## SLC25A4 ADP/ATP translocase 1, Bos taurus

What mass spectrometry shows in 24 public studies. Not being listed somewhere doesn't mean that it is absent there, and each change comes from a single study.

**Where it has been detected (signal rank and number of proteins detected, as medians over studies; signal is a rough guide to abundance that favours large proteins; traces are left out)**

  granulosa cells [no. 170 of 4100 (1 study)]
  skeletal muscle [no. 87 of 940 (1 study)]
  cumulus cells [no. 210 of 2100 (1 study)]
  kidney [no. 490 of 5200 (1 study)]
  cerebral cortex [no. 250 of 1200 (1 study)]
  embryo [no. 310 of 1700 (1 study)]
  blastocyst [no. 440 of 2300 (1 study)]
  arcuate nucleus [no. 620 of 4300 (1 study)]
  anterior pituitary [no. 770 of 3800 (1 study)]
  sperm [no. 720 of 1700 (3 studies, 530 to 980)]
  myoblasts [no. 1500 of 4800 (1 study)]
  endometrial epithelial cells [no. 940 of 1700 (1 study)]
  4-6 cell embryo [no. 990 of 1600 (1 study)]
  MDBK cells (Bos taurus with Caprine alphaherpesvirus 1) [no. 1400 of 3100 (1 study)]
  milk somatic cells [no. 1000 of 1500 (1 study)]
  MDBK cells [no. 1500 of 3100 (1 study)]
  8-12 cell embryo [no. 1100 of 1600 (1 study)]
  corpus luteum [no. 1100 of 1700 (1 study)]
  testis [no. 2100 of 4400 (1 study)]

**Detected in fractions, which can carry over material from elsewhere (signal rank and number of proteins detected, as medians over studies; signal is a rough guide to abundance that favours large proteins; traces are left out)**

  heart, mitochondria [no. 6 of 3500 (1 study)]
  retinal rod outer segment discs, membranes [no. 30 of 380 (1 study)]
  rod outer segments, membranes [no. 100 of 2900 (1 study)]
  liver, membranes [no. 130 of 1000 (1 study)]

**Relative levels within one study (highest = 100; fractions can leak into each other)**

  oviduct decellularized extracellular matrix 100, ovarian medulla decellularized extracellular matrix 41

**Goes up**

  pregnancy month 1-2 vs estrous cycle day 8-12 [corpus luteum of German Fleckvieh dairy cows]: 1.8-fold (n=8)
  conventional differentiation medium vs undifferentiated myoblasts in myoblast medium [primary bovine myoblast lines derived from skeletal muscle and expanded in culture]: 2.4-fold (n=2)

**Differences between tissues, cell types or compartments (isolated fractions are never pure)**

  endometrium vs oviduct [Bos taurus decellularized extracellular matrix]: 4.5-fold lower (n=10)